**Arabidopsis thaliana NAC052 NAC domain containing protein 52**

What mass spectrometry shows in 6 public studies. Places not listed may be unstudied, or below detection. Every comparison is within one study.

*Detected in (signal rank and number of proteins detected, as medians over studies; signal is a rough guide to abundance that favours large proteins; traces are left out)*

- seed | #3300 of 7800 (1 study)
- root | #3900 of 7100 (2 studies, 3300 to 4500)
- whole plant | #6000 of 10000 (1 study)

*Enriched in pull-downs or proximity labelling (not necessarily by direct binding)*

- histone H2B-TurboID pull-down vs nuclear TurboID-YFP control — biotin-labelled streptavidin pull-downs from transgenic Arabidopsis thaliana seedlings expressing nuclear TurboID-YFP — 2.9-fold (n=3)
- CHR4 pull-down vs YFP alone — GFP-trap pull-downs from nuclei of Arabidopsis thaliana shoot tissue — 7.6-fold (n=3)